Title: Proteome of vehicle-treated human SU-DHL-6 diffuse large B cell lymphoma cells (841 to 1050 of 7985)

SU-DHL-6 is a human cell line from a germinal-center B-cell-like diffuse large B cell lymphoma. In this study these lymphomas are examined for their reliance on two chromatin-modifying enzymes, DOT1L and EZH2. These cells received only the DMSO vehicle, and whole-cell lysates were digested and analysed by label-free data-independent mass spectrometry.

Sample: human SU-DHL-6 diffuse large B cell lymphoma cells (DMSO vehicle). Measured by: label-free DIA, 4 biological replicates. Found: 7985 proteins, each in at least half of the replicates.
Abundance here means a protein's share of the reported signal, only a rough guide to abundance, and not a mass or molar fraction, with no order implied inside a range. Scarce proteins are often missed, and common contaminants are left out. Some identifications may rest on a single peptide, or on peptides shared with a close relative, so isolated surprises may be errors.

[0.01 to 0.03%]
- AARS2 – Alanine--tRNA ligase, mitochondrial
- ACAD9 – Complex I assembly factor ACAD9, mitochondrial
- ACAT1 – Acetyl-CoA acetyltransferase, mitochondrial
- ACOT7 – Cytosolic acyl coenzyme A thioester hydrolase
- ACTL6A – Actin-like protein 6A
- ADH5 – Alcohol dehydrogenase class-3
- ADI1 – Acireductone dioxygenase
- AHCYL1 – S-adenosylhomocysteine hydrolase-like protein 1
- AIMP2 – Aminoacyl tRNA synthase complex-interacting multifunctional protein 2
- ALDH4A1 – Delta-1-pyrroline-5-carboxylate dehydrogenase, mitochondrial
- AP1B1 – AP-1 complex subunit beta-1
- APEH – Acylamino-acid-releasing enzyme
- APOBEC3G – DNA dC->dU-editing enzyme APOBEC-3G
- APP – Amyloid-beta precursor protein
- ARHGAP1 – Rho GTPase-activating protein 1
- ARHGEF2 – Rho guanine nucleotide exchange factor 2
- ARL6IP1 – ADP-ribosylation factor-like protein 6-interacting protein 1
- ATP2A2 – Sarcoplasmic/endoplasmic reticulum calcium ATPase 2
- ATP5F1E/ATP5F1EP2 – ATP synthase F(1) complex subunit epsilon, mitochondrial
- ATP5IF1 – ATPase inhibitor, mitochondrial
- ATP5MG – ATP synthase F(0) complex subunit g, mitochondrial
- ATP6V1A – V-type proton ATPase catalytic subunit A
- ATP6V1E1 – V-type proton ATPase subunit E 1
- ATXN2L – Ataxin-2-like protein
- BANF1 – Barrier-to-autointegration factor
- BCAP31 – B-cell receptor-associated protein 31
- BLMH – Bleomycin hydrolase
- BUD13 – BUD13 homolog
- BYSL – Bystin
- CAND1 – Cullin-associated NEDD8-dissociated protein 1
- CCDC124 – Coiled-coil domain-containing protein 124
- CDK1 – Cyclin-dependent kinase 1
- CHCHD2 – Coiled-coil-helix-coiled-coil-helix domain-containing protein 2
- CMPK1 – UMP-CMP kinase
- COPA – Coatomer subunit alpha
- CRYZ – Quinone oxidoreductase
- CSK – Tyrosine-protein kinase CSK
- CSNK2B – Casein kinase II subunit beta
- CSTB – Cystatin-B
- CTBP1 – C-terminal-binding protein 1
- CTBP2 – C-terminal-binding protein 2
- CTR9 – RNA polymerase-associated protein CTR9 homolog
- CYCS – Cytochrome c
- CYFIP2 – Cytoplasmic FMR1-interacting protein 2
- DAZAP1 – DAZ-associated protein 1
- DBNL – Drebrin-like protein
- DCXR – L-xylulose reductase
- DDOST – Dolichyl-diphosphooligosaccharide--protein glycosyltransferase 48 kDa subunit
- DDX19A – ATP-dependent RNA helicase DDX19A
- DDX42 – ATP-dependent RNA helicase DDX42
- DDX46 – Probable ATP-dependent RNA helicase DDX46
- DENR – Density-regulated protein
- DHCR7 – 7-dehydrocholesterol reductase
- DIAPH1 – Protein diaphanous homolog 1
- DLST – Dihydrolipoyllysine-residue succinyltransferase component of 2-oxoglutarate dehydrogenase complex, mitochondrial
- DNAJA2 – DnaJ homolog subfamily A member 2
- DTYMK – Thymidylate kinase
- DYNC1I2 – Cytoplasmic dynein 1 intermediate chain 2
- DYNLL1 – Dynein light chain 1, cytoplasmic
- EDC4 – Enhancer of mRNA-decapping protein 4
- EFHD2 – EF-hand domain-containing protein D2
- EIF3A – Eukaryotic translation initiation factor 3 subunit A
- EIF4G2 – Eukaryotic translation initiation factor 4 gamma 2
- EIF5B – Eukaryotic translation initiation factor 5B
- ELOC – Elongin-C
- ERP44 – Endoplasmic reticulum resident protein 44
- F11R – Junctional adhesion molecule A
- FAF1 – FAS-associated factor 1
- FAM50A – Protein FAM50A
- FARSA – Phenylalanine--tRNA ligase alpha subunit
- FLNB – Filamin-B
- FXR1 – RNA-binding protein FXR1
- GAR1 – H/ACA ribonucleoprotein complex subunit 1
- GCN1 – Stalled ribosome sensor GCN1
- GCSH – Glycine cleavage system H protein, mitochondrial
- GFPT1 – Glutamine--fructose-6-phosphate aminotransferase [isomerizing] 1
- GIT2 – ARF GTPase-activating protein GIT2
- GM2A – Ganglioside GM2 activator
- GTF2F2 – General transcription factor IIF subunit 2
- GYG1 – Glycogenin-1
- HAT1 – Histone acetyltransferase type B catalytic subunit
- HIBCH – 3-hydroxyisobutyryl-CoA hydrolase, mitochondrial
- HNRNPUL2 – Heterogeneous nuclear ribonucleoprotein U-like protein 2
- HP1BP3 – Heterochromatin protein 1-binding protein 3
- HSD17B4 – Peroxisomal multifunctional enzyme type 2
- IDH1 – Isocitrate dehydrogenase [NADP] cytoplasmic
- IPO7 – Importin-7
- IPO9 – Importin-9
- ITM2C – Integral membrane protein 2C
- JAGN1 – Protein jagunal homolog 1
- JPT1 – Jupiter microtubule associated homolog 1
- KIF5B – Kinesin-1 heavy chain
- KTN1 – Kinectin
- LAP3 – Cytosol aminopeptidase
- LBR – Delta(14)-sterol reductase LBR
- LYAR – Cell growth-regulating nucleolar protein
- LYPLA1 – Acyl-protein thioesterase 1
- MAD2L1 – Mitotic spindle assembly checkpoint protein MAD2A
- MAP1LC3B2/MAP1LC3B – Microtubule-associated protein 1 light chain 3 beta 2
- MAPK1 – Mitogen-activated protein kinase 1
- MARS1 – Methionine--tRNA ligase, cytoplasmic
- MAX – Protein max
- MBNL1 – Muscleblind-like protein 1
- ME2 – NAD-dependent malic enzyme, mitochondrial
- MOB1B – MOB kinase activator 1B
- MRPL11 – Large ribosomal subunit protein uL11m
- MTCH2 – Mitochondrial carrier homolog 2
- MYCBP2 – E3 ubiquitin-protein ligase MYCBP2
- NAA10 – N-alpha-acetyltransferase 10
- NAA15 – N-alpha-acetyltransferase 15, NatA auxiliary subunit
- NCKAP1L – Nck-associated protein 1-like
- NEK9 – Serine/threonine-protein kinase Nek9
- NFKB1 – Nuclear factor NF-kappa-B p105 subunit
- NOP2 – 28S rRNA (cytosine(4447)-C(5))-methyltransferase
- NPEPPS – Puromycin-sensitive aminopeptidase
- NSFL1C – NSFL1 cofactor p47
- NSG1 – Neuronal vesicle trafficking-associated protein 1
- NUCKS1 – Nuclear ubiquitous casein and cyclin-dependent kinase substrate 1
- NUDT5 – ADP-sugar pyrophosphatase
- NUP93 – Nuclear pore complex protein Nup93
- NUP98 – Nuclear pore complex protein Nup98-Nup96
- OLA1 – Obg-like ATPase 1
- OTUB1 – Ubiquitin thioesterase OTUB1
- P3H1 – Prolyl 3-hydroxylase 1
- PAFAH1B1 – Platelet-activating factor acetylhydrolase IB subunit beta
- PAFAH1B3 – Platelet-activating factor acetylhydrolase IB subunit alpha1
- PCMT1 – Protein-L-isoaspartate(D-aspartate) O-methyltransferase
- PDCD10 – Programmed cell death protein 10
- PES1 – Pescadillo homolog
- PFAS – Phosphoribosylformylglycinamidine synthase
- PFKL – ATP-dependent 6-phosphofructokinase, liver type
- PGM2 – Phosphopentomutase
- POLR2E – DNA-directed RNA polymerases I, II, and III subunit RPABC1
- PPP1CB – Serine/threonine-protein phosphatase PP1-beta catalytic subunit
- PPP1R18 – Phostensin
- PPP6C – Serine/threonine-protein phosphatase 6 catalytic subunit
- PRKACA – cAMP-dependent protein kinase catalytic subunit alpha
- PRKAR1A – cAMP-dependent protein kinase type I-alpha regulatory subunit
- PRMT5 – Protein arginine N-methyltransferase 5
- PRPF31 – U4/U6 small nuclear ribonucleoprotein Prp31
- PSMD12 – 26S proteasome non-ATPase regulatory subunit 12
- PSMD13 – 26S proteasome non-ATPase regulatory subunit 13
- PSMD4 – 26S proteasome non-ATPase regulatory subunit 4
- PSMD6 – 26S proteasome non-ATPase regulatory subunit 6
- PSMD8 – 26S proteasome non-ATPase regulatory subunit 8
- PTPA – Serine/threonine-protein phosphatase 2A activator
- RALB – Ras-related protein Ral-B
- RARS1 – Arginine--tRNA ligase, cytoplasmic
- RBM3 – RNA-binding protein 3
- RBM39 – RNA-binding protein 39
- RECQL – ATP-dependent DNA helicase Q1
- REEP5 – Receptor expression-enhancing protein 5
- RIC8A – Chaperone Ric-8A
- RNH1 – Ribonuclease inhibitor
- RNPEP – Aminopeptidase B
- RNPS1 – RNA-binding protein with serine-rich domain 1
- RPA3 – Replication protein A 14 kDa subunit
- RPF1 – Ribosome production factor 1
- RPF2 – Ribosome production factor 2 homolog
- RPS6KA1 – Ribosomal protein S6 kinase alpha-1
- RRM1 – Ribonucleoside-diphosphate reductase large subunit
- RRP12 – RRP12-like protein
- RTN4 – Reticulon-4
- SAFB – Scaffold attachment factor B1
- SART3 – Spliceosome associated factor 3, U4/U6 recycling protein
- SCO1 – Protein SCO1 homolog, mitochondrial
- SEC23B – Protein transport protein Sec23B
- SELENOH – Selenoprotein H
- SEPTIN6 – Septin-6
- SEPTIN8 – Septin-8
- SF3B4 – Splicing factor 3B subunit 4
- SH3BGRL – Adapter SH3BGRL
- SLC25A11 – Mitochondrial 2-oxoglutarate/malate carrier protein
- SLC25A6 – ADP/ATP translocase 3
- SMARCA4 – SWI/SNF-related matrix-associated actin-dependent regulator of chromatin subfamily A member 4
- SMC2 – Structural maintenance of chromosomes protein 2
- SMS – Spermine synthase
- SNRPA1 – U2 small nuclear ribonucleoprotein A'
- SNRPD2 – Small nuclear ribonucleoprotein Sm D2
- SNRPF – Small nuclear ribonucleoprotein F
- SON – Protein SON
- SRP72 – Signal recognition particle subunit SRP72
- SRRM1 – Serine/arginine repetitive matrix protein 1
- SRRM2 – Serine/arginine repetitive matrix protein 2
- SRSF9 – Serine/arginine-rich splicing factor 9
- SSR1 – Translocon-associated protein subunit alpha
- STX12 – Syntaxin-12
- SUMO1 – Small ubiquitin-related modifier 1
- SYK – Tyrosine-protein kinase SYK
- TAPBP – Tapasin
- TBCB – Tubulin-folding cofactor B
- THUMPD1 – THUMP domain-containing protein 1
- TMEM30A – Cell cycle control protein 50A
- TNPO1 – Transportin-1
- TOMM70 – Mitochondrial import receptor subunit TOM70
- TSPAN3 – Tetraspanin-3
- TUBG1 – Tubulin gamma-1 chain
- UBA6 – Ubiquitin-like modifier-activating enzyme 6
- UBE2M – NEDD8-conjugating enzyme Ubc12
- UBL4A – Ubiquitin-like protein 4A
- UBL5 – Ubiquitin-like protein 5
- UBXN1 – UBX domain-containing protein 1
- UPF1 – Regulator of nonsense transcripts 1
- UQCRFS1 – Cytochrome b-c1 complex subunit Rieske, mitochondrial
- USP5 – Ubiquitin carboxyl-terminal hydrolase 5
- VAMP5 – Vesicle-associated membrane protein 5
- WBP11 – WW domain-binding protein 11
- YTHDC1 – YTH domain-containing protein 1
- YY1 – Transcriptional repressor protein YY1
- ZNF326 – DBIRD complex subunit ZNF326